VIT_15s0048g00370 (transketolase), Vitis vinifera [F6I397]

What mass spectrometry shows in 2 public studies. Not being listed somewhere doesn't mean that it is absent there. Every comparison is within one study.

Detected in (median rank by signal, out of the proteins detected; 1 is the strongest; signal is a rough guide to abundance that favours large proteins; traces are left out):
young leaf (Vitis vinifera with Grapevine red blotch virus)  rank 250 of 2400 (1 study)
leaf petiole (Vitis vinifera with Grapevine red blotch virus)  rank 500 of 4000 (1 study)
young leaf  rank 440 of 2400 (1 study)
leaf petiole  rank 690 of 3900 (1 study)
leaf (Vitis vinifera with Grapevine red blotch virus)  rank 1200 of 3000 (1 study)
leaf  rank 1700 of 2900 (1 study)

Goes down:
berry mesocarp of Niagara Rosada grapevine | veraison vs pre-veraison | 49x (n=3)
berry mesocarp of Niagara Rosada grapevine | post-veraison vs pre-veraison | 66x (n=3)